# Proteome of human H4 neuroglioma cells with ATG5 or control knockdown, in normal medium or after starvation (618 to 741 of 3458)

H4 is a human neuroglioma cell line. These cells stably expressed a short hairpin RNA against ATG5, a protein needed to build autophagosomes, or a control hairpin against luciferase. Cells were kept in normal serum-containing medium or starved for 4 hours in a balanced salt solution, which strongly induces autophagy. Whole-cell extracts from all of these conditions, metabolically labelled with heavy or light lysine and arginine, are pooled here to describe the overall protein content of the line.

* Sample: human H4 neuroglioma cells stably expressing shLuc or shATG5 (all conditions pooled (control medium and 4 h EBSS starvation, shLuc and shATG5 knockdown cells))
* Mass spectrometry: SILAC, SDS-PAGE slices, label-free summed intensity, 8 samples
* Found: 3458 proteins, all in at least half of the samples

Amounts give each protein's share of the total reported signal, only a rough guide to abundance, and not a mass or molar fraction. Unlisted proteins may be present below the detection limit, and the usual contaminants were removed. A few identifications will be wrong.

Rho-associated protein kinase 2 (ROCK2) [O75116]: 0.024%; Heterogeneous nuclear ribonucleoprotein A3 (HNRNPA3) [P51991]: 0.024%; Actin-related protein 2/3 complex subunit 2 (ARPC2) [O15144]: 0.024%; Src substrate cortactin (CTTN) [Q14247]: 0.023%; Heterogeneous nuclear ribonucleoprotein L (HNRNPL) [P14866]: 0.023%; Importin-9 (IPO9) [Q96P70]: 0.023%; ATP synthase peripheral stalk subunit d, mitochondrial (ATP5PD) [O75947]: 0.023%; Elongation factor 1-alpha 2 (EEF1A2) [Q05639]: 0.023%; Ras-related protein Rab-5A (RAB5A) [P20339]: 0.023%; Ras-related protein Rab-10 (RAB10) [P61026]: 0.023%; Adenylate kinase 4, mitochondrial (AK4) [P27144]: 0.023%; Ubiquitin-conjugating enzyme E2 N (UBE2N) [P61088]: 0.023%; ATP synthase F(0) complex subunit g, mitochondrial (ATP5MG) [O75964]: 0.023%; Cysteine and glycine-rich protein 1 (CSRP1) [P21291]: 0.023%; NADH-cytochrome b5 reductase 3 (CYB5R3) [P00387]: 0.023%; Small COPII coat GTPase SAR1A (SAR1A) [Q9NR31]: 0.022%; Monofunctional C1-tetrahydrofolate synthase, mitochondrial (MTHFD1L) [Q6UB35]: 0.022%; Protein DEK (DEK) [P35659]: 0.022%; HLA class I histocompatibility antigen, A alpha chain (HLA-A) [P04439]: 0.022%; Glutaminase kidney isoform, mitochondrial (GLS) [O94925]: 0.022%; Actin-related protein 2 (ACTR2) [P61160]: 0.022%; Enoyl-CoA delta isomerase 1, mitochondrial (ECI1) [P42126]: 0.022%; Junction plakoglobin (JUP) [P14923]: 0.022%; Guanine nucleotide-binding protein G(i) subunit alpha-3 (GNAI3) [P08754]: 0.022%; Serine/arginine-rich splicing factor 1 (SRSF1) [Q07955]: 0.022%; 2-oxoglutarate dehydrogenase complex component E1 (OGDH) [Q02218]: 0.022%; N-alpha-acetyltransferase 15, NatA auxiliary subunit (NAA15) [Q9BXJ9]: 0.022%; Protein arginine N-methyltransferase 5 (PRMT5) [O14744]: 0.022%; Glyoxylate reductase/hydroxypyruvate reductase (GRHPR) [Q9UBQ7]: 0.022%; UMP-CMP kinase (CMPK1) [P30085]: 0.022%.
Eukaryotic translation initiation factor 4H (EIF4H) [Q15056]: 0.022%; Cytochrome c oxidase subunit 4 isoform 1, mitochondrial (COX4I1) [P13073]: 0.021%; Structural maintenance of chromosomes protein 2 (SMC2) [O95347]: 0.021%; Serine/threonine-protein kinase 26 (STK26) [Q9P289]: 0.021%; N-acetylneuraminate-9-phosphate synthase (NANS) [Q9NR45]: 0.021%; Ribosyldihydronicotinamide dehydrogenase [quinone] (NQO2) [P16083]: 0.021%; Ras-related protein Rab-14 (RAB14) [P61106]: 0.021%; Dual specificity mitogen-activated protein kinase kinase 2 (MAP2K2) [P36507]: 0.021%; Serine/arginine-rich splicing factor 7 (SRSF7) [Q16629]: 0.021%; Splicing factor 3A subunit 1 (SF3A1) [Q15459]: 0.021%; Kinesin-like protein KIFC1 (KIFC1) [Q9BW19]: 0.021%; Pyruvate dehydrogenase E1 component subunit alpha, somatic form, mitochondrial (PDHA1) [P08559]: 0.021%; Annexin A11 (ANXA11) [P50995]: 0.021%; Signal recognition particle 14 kDa protein (SRP14) [P37108]: 0.021%; Splicing factor U2AF 65 kDa subunit (U2AF2) [P26368]: 0.021%; DNA fragmentation factor subunit alpha (DFFA) [O00273]: 0.02%; Protein diaphanous homolog 1 (DIAPH1) [O60610]: 0.02%; Dynamin-1-like protein (DNM1L) [O00429]: 0.02%; Nicotinamide phosphoribosyltransferase (NAMPT) [P43490]: 0.02%; Spermidine synthase (SRM) [P19623]: 0.02%; Dynactin subunit 2 (DCTN2) [Q13561]: 0.02%; Glutamate--cysteine ligase regulatory subunit (GCLM) [P48507]: 0.02%; Nuclear migration protein nudC (NUDC) [Q9Y266]: 0.02%; Ribosomal protein eL42-like (RPL36AL/RPL36A) [Q969Q0]: 0.02%; Receptor expression-enhancing protein 5 (REEP5) [Q00765]: 0.02%; Rho-related GTP-binding protein RhoC (RHOC) [P08134]: 0.02%; Glutathione reductase, mitochondrial (GSR) [P00390]: 0.02%; Dihydrolipoyllysine-residue succinyltransferase component of 2-oxoglutarate dehydrogenase complex, mitochondrial (DLST) [P36957]: 0.02%; THO complex subunit 4 (ALYREF) [Q86V81]: 0.02%; Glutathione S-transferase LANCL1 (LANCL1) [O43813]: 0.02%.
Vesicle-associated membrane protein-associated protein B/C (VAPB) [O95292]: 0.02%; Serine/arginine-rich splicing factor 2 (SRSF2) [Q01130]: 0.02%; Protein tyrosine phosphatase type IVA 1 (PTP4A1) [Q93096]: 0.019%; 26S proteasome non-ATPase regulatory subunit 14 (PSMD14) [O00487]: 0.019%; Lysosome-associated membrane glycoprotein 1 (LAMP1) [P11279]: 0.019%; Splicing factor 3B subunit 2 (SF3B2) [Q13435]: 0.019%; ELAV-like protein 1 (ELAVL1) [Q15717]: 0.019%; Phosphoenolpyruvate carboxykinase [GTP], mitochondrial (PCK2) [Q16822]: 0.019%; MRPL12 [B4DLN1]: 0.019%; Neural cell adhesion molecule L1 (L1CAM) [P32004]: 0.019%; Phosphoserine phosphatase (PSPH) [P78330]: 0.019%; Electrogenic aspartate/glutamate antiporter SLC25A13, mitochondrial (SLC25A13) [Q9UJS0]: 0.019%; Annexin A7 (ANXA7) [P20073]: 0.019%; Pyruvate dehydrogenase E1 component subunit beta, mitochondrial (PDHB) [P11177]: 0.019%; Aminopeptidase B (RNPEP) [Q9H4A4]: 0.019%; Insulin-like growth factor 2 mRNA-binding protein 1 (IGF2BP1) [Q9NZI8]: 0.019%; Pachytene checkpoint protein 2 homolog (TRIP13) [Q15645]: 0.019%; ERO1-like protein alpha (ERO1A) [Q96HE7]: 0.019%; Eukaryotic translation initiation factor 2A (EIF2A) [Q9BY44]: 0.019%; Ubiquitin-conjugating enzyme E2 L3 (UBE2L3) [P68036]: 0.019%; PDZ and LIM domain protein 1 (PDLIM1) [O00151]: 0.019%; Ribosome-binding protein 1 (RRBP1) [Q9P2E9]: 0.019%; Delta(3,5)-Delta(2,4)-dienoyl-CoA isomerase, mitochondrial (ECH1) [Q13011]: 0.019%; Microsomal glutathione S-transferase 1 (MGST1) [P10620]: 0.019%; Biliverdin reductase A (BLVRA) [P53004]: 0.019%; 26S proteasome non-ATPase regulatory subunit 8 (PSMD8) [P48556]: 0.019%; Thioredoxin domain-containing protein 17 (TXNDC17) [Q9BRA2]: 0.019%; Translocon-associated protein subunit delta (SSR4) [P51571]: 0.019%; General vesicular transport factor p115 (USO1) [O60763]: 0.018%; Small nuclear ribonucleoprotein E (SNRPE) [P62304]: 0.018%.
Histone H1.0 (H1-0) [P07305]: 0.018%; U1 small nuclear ribonucleoprotein 70 kDa (SNRNP70) [P08621]: 0.018%; Myristoylated alanine-rich C-kinase substrate (MARCKS) [P29966]: 0.018%; Leucine-rich repeat-containing protein 47 (LRRC47) [Q8N1G4]: 0.018%; Bifunctional 3'-phosphoadenosine 5'-phosphosulfate synthase 2 (PAPSS2) [O95340]: 0.018%; Pirin (PIR) [O00625]: 0.018%; Histone acetyltransferase type B catalytic subunit (HAT1) [O14929]: 0.018%; COP9 signalosome complex subunit 4 (COPS4) [Q9BT78]: 0.018%; Monocarboxylate transporter 1 (SLC16A1) [P53985]: 0.018%; Integrin beta-1 (ITGB1) [P05556]: 0.018%; Chloride intracellular channel protein 4 (CLIC4) [Q9Y696]: 0.018%; Guanine nucleotide-binding protein G(I)/G(S)/G(T) subunit beta-1 (GNB1) [P62873]: 0.018%; Transmembrane protein 33 (TMEM33) [P57088]: 0.018%; Cytochrome b5 type B (CYB5B) [O43169]: 0.018%; Epoxide hydrolase 1 (EPHX1) [P07099]: 0.018%; Eukaryotic translation initiation factor 3 subunit H (EIF3H) [O15372]: 0.018%; Cold shock domain-containing protein E1 (CSDE1) [O75534]: 0.018%; RNA-binding motif protein, X chromosome (RBMX/RBMXL1) [P38159]: 0.018%; Heterogeneous nuclear ribonucleoprotein F (HNRNPF) [P52597]: 0.018%; Glutathione synthetase (GSS) [P48637]: 0.018%; Serine/arginine repetitive matrix protein 2 (SRRM2) [Q9UQ35]: 0.017%; V-type proton ATPase catalytic subunit A (ATP6V1A) [P38606]: 0.017%; Eukaryotic translation initiation factor 3 subunit D (EIF3D) [O15371]: 0.017%; Enhancer of rudimentary homolog (ERH) [P84090]: 0.017%; Exportin-5 (XPO5) [Q9HAV4]: 0.017%; Histone H2A type 1-C (H2AC6/H2AC25/H2AC4) [Q93077]: 0.017%; Cytochrome c oxidase subunit 2 (MT-CO2) [P00403]: 0.017%; Caveolae-associated protein 1 (CAVIN1) [Q6NZI2]: 0.017%; Fructose-bisphosphate aldolase C (ALDOC) [P09972]: 0.017%; Sorting nexin-2 (SNX2) [O60749]: 0.017%.
Peptidyl-prolyl cis-trans isomerase FKBP3 (FKBP3) [Q00688]: 0.017%; 26S proteasome non-ATPase regulatory subunit 4 (PSMD4) [P55036]: 0.017%; Translocation protein SEC63 homolog (SEC63) [Q9UGP8]: 0.017%; Structural maintenance of chromosomes protein 4 (SMC4) [Q9NTJ3]: 0.017%.